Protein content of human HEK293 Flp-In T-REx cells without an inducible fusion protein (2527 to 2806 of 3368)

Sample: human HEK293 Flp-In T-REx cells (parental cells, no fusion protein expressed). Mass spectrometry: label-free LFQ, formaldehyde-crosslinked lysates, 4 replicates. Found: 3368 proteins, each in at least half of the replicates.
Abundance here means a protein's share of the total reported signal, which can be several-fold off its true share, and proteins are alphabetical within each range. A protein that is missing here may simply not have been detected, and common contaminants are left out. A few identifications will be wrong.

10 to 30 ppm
symbol	accession
AAMDC	Q9H7C9
AARSD1	Q9BTE6
ABCB1	P08183
ABCF3	Q9NUQ8
ACO1	P21399
ACTR10	Q9NZ32
AGPAT5	Q9NUQ2
ALG2	Q9H553
ANKRD17	O75179
ANKRD28	O15084
ANO6	Q4KMQ2
ANXA4	P09525
ARFGAP2	Q8N6H7
ARFIP2	P53365
ARL6IP4	Q66PJ3
ARPC5L	Q9BPX5
ARRB2	P32121
ATG3	Q9NT62
ATG4B	Q9Y4P1
ATP1A3	P13637
ATP5MF	P56134
ATP6V0A2	Q9Y487
ATPAF2	Q8N5M1
B3GLCT	Q6Y288
BAG5	Q9UL15
BAIAP2	Q9UQB8
BCLAF1	Q9NYF8
BID	P55957
BRAT1	Q6PJG6
BTAF1	O14981
BUD23	O43709
C6orf47	O95873
CCDC97	Q96F63
CDC23	Q9UJX2
CDC5L	Q99459
CDIPT	O14735
CDK5RAP1	Q96SZ6
CEPT1	Q9Y6K0
CERS1	P27544
CHERP	Q8IWX8
CHMP1A	Q9HD42
CKAP2	Q8WWK9
CLCN7	P51798
CLN6	Q9NWW5
CLTA	P09496
CMAS	Q8NFW8
CMC1	Q7Z7K0
CNN2	Q99439
CNOT9	Q92600
COA1	Q9GZY4
COG4	Q9H9E3
COG5	Q9UP83
COG7	P83436
COG8	Q96MW5
CRK	P46108
CST3	P01034
CSTF1	Q05048
CSTF3	Q12996
CTPS2	Q9NRF8
CTSL	P07711
CUL4A	Q13619
CUX1	Q13948
CYBA	P13498
CYRIB	Q9NUQ9
DDX28	Q9NUL7
DERA	Q9Y315
DERL2	Q9GZP9
DHPS	P49366
DHX29	Q7Z478
DHX36	Q9H2U1
DKC1	O60832
DNPEP	Q9ULA0
DOCK7	Q96N67
DPCD	Q9BVM2
DPH5	Q9H2P9
DPP9	Q86TI2
EFL1	Q7Z2Z2
EHD1	Q9H4M9
EIF2D	P41214
ENO2	P09104
EPN1	Q9Y6I3
ERI3	O43414
ERLEC1	Q96DZ1
ERO1B	Q86YB8
ETHE1	O95571
EXOC8	Q8IYI6
FAM169A	Q9Y6X4
FARS2	O95363
FLOT1	O75955
FLOT2	Q14254
FNTA	P49354
FOXRED1	Q96CU9
GAK	O14976
GATAD2B	Q8WXI9
GHDC	Q8N2G8
GLT8D1	Q68CQ7
GMNN	O75496
GMPPA	Q96IJ6
GNAQ	P50148
GNB4	Q9HAV0
GNL1	P36915
GPR180	Q86V85
GPSM1	Q86YR5
GTF2B	Q00403
HINT2	Q9BX68
HINT3	Q9NQE9
HNRNPH3	P31942
HS2ST1	Q7LGA3
HSCB	Q8IWL3
HSD17B11	Q8NBQ5
IFT25	Q9Y547
IGBP1	P78318
IGF1R	P08069
ISCA2	Q86U28
ITGAV	P06756
ITPK1	Q13572
ITPR3	Q14573
JAM3	Q9BX67
KDM3B	Q7LBC6
KIAA0319L	Q8IZA0
KIF2C	Q99661
KPNA1	P52294
KRT8	P05787
LANCL2	Q9NS86
LARP7	Q4G0J3
LCMT2	O60294
LIMS1	P48059
LRRFIP1	Q32MZ4
MAN1B1	Q9UKM7
MAP1LC3B/MAP1LC3B2/MAP1LC3A	Q9GZQ8
METTL13	Q8N6R0
MGME1	Q9BQP7
MLST8	Q9BVC4
MMTAG2	Q9BU76
MPP2	Q14168
MPZL1	O95297
MRPL35	Q9NZE8
MRPS33	Q9Y291
MRRF	Q96E11
MTFR1L	Q9H019
MTMR6	Q9Y217
MXRA7	P84157
MYO1C	O00159
NAA20	P61599
NARS2	Q96I59
NCBP2AS2	Q69YL0
NDUFB6	O95139
NELFB	Q8WX92
NELFE	P18615
NEU1	Q99519
NPM3	O75607
NRBP1	Q9UHY1
NT5C2	P49902
NUB1	Q9Y5A7
NUDT11	Q96G61
NUDT12	Q9BQG2
NUP188	Q5SRE5
NUP205	Q92621
NUP37	Q8NFH4
NUP43	Q8NFH3
NUP85	Q9BW27
OPA3	Q9H6K4
OSGEP	Q9NPF4
OXSR1	O95747
PCLAF	Q15004
PCYOX1L	Q8NBM8
PDF	Q9HBH1
PDK2	Q15119
PEX3	P56589
PEX5	P50542
PIP4K2A/PIP4K2B	P48426
PMVK	Q15126
PNO1	Q9NRX1
POLR2H	P52434
POLR3C	Q9BUI4
PRKD2	Q9BZL6
PRPF38B	Q5VTL8
PRPF40A	O75400
PTPN23	Q9H3S7
PTRHD1	Q6GMV3
PXMP2	Q9NR77
RAB13	P51153
RAB2B	Q8WUD1
RAB3D	O95716
RABGGTA	Q92696
RALB	P11234
RANBP2	P49792
RANBP9	Q96S59
RCC1L	Q96I51
RELCH	Q9P260
REPS1	Q96D71
RETREG3	Q86VR2
RFT1	Q96AA3
RHEB	Q15382
RHOB	P62745
RIC8A	Q9NPQ8
RMND1	Q9NWS8
RNF126	Q9BV68
RNMT	O43148
ROCK2	O75116
RPIA	P49247
RRAGC/RRAGD	Q9HB90
RRAS2	P62070
RRBP1	Q9P2E9
RTF1	Q92541
SARM1	Q6SZW1
SCLY	Q96I15
SDF2	Q99470
SFXN2	Q96NB2
SGSH	P51688
SH3BGRL	O75368
SH3BGRL3	Q9H299
SIRT2	Q8IXJ6
SLC25A10	Q9UBX3
SLC25A19	Q9HC21
SLC27A3	Q5K4L6
SLC35A2	P78381
SLC35A4	L0R6Q1
SLC35E1	Q96K37
SLC44A1	Q8WWI5
SLFN11	Q7Z7L1
SLMAP	Q14BN4
SMAP2	Q8WU79
SMARCC2	Q8TAQ2
SMIM20	Q8N5G0
SMIM8	Q96KF7
SMNDC1	O75940
SNX4	O95219
SNX9	Q9Y5X1
SPR	P35270
SRC	P12931
SRP19	P09132
SRXN1	Q9BYN0
SSU72	Q9NP77
STK4	Q13043
STX10	O60499
STX16	O14662
SULT1A1/SULT1A2	P50225
TAB1	Q15750
TAPBP	O15533
TFB1M	Q8WVM0
THG1L	Q9NWX6
THUMPD1	Q9NXG2
TIMM10	P62072
TIMM21	Q9BVV7
TK1	P04183
TMEM192	Q8IY95
TMOD3	Q9NYL9
TNFRSF10B	O14763
TOR3A	Q9H497
TRAPPC5	Q8IUR0
TSR2	Q969E8
TTC13	Q8NBP0
TTC19	Q6DKK2
TTK	P33981
UBAP2	Q5T6F2
UBE2J1	Q9Y385
UBFD1	O14562
UBIAD1	Q9Y5Z9
UBR7	Q8N806
UFM1	P61960
UGT8	Q16880
UNC119B	A6NIH7
UNG	P13051
USP33	Q8TEY7
USP8	P40818
VAMP2	P63027
VEZT	Q9HBM0
VMP1	Q96GC9
VPS51	Q9UID3
VPS52	Q8N1B4
WASL	O00401
WBP11	Q9Y2W2
WDR12	Q9GZL7
WDR18	Q9BV38
WDR41	Q9HAD4
WFS1	O76024
YIF1A	O95070
ZC3HC1	Q86WB0
ZFYVE16	Q7Z3T8